BCDH BETA1, 2-oxoisovalerate dehydrogenase subunit beta 1, mitochondrial, Arabidopsis thaliana

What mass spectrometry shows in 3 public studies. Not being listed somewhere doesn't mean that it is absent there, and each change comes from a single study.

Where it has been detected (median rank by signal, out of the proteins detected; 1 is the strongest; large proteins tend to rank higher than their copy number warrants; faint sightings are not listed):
seed — no. 2200 of 7800 (1 study)

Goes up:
carbon starvation vs control with carbon — Arabidopsis thaliana Col-0 plants — quantified only in carbon starvation (n=4)
carbon starvation vs control with carbon, in atg5 knockout — Arabidopsis thaliana plants — quantified only in atg5 carbon starvation (n=4)
carbon starvation vs control with carbon, in atg8 nine-gene mutant — Arabidopsis thaliana plants — quantified only in atg8 carbon starvation (n=4)

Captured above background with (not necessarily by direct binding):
mRACE pull-down of MTF-labelled mitochondria vs wild-type negative control, root cultures — mRACE affinity purifications from Arabidopsis thaliana root cultures — 2.9× (n=3)